== Pseudomonas aeruginosa ihfB Integration host factor subunit beta [Q51473] ==

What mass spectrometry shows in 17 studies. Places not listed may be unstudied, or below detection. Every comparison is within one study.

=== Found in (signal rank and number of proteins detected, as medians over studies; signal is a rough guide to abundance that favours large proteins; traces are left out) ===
cultured cells (Pseudomonas aeruginosa with Pseudomonas phage WCHPA-P1)  no. 950 of 3400 (1 study)
cultured cells  no. 1000 of 2700 (13 studies, middle half 700 to 1200)
pellicle biofilm  no. 1300 of 1800 (1 study)

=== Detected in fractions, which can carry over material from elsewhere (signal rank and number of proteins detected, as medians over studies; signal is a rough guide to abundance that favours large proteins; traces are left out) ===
cultured cells, extracellular vesicles  no. 140 of 1800 (1 study)
cultured cells, membranes  no. 390 of 3600 (1 study)

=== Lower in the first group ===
Pseudomonas aeruginosa UCBPP-PA14 cells in MOPS minimal medium; nutrient-replete growth vs 48 h nitrogen starvation: 2.4-fold (n=4)

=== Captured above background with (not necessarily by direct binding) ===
probe-labelled, biotin-enriched proteins from Pseudomonas aeruginosa PAO1 cells; heme probe IW02 vs DMSO: 2.3-fold (n=4)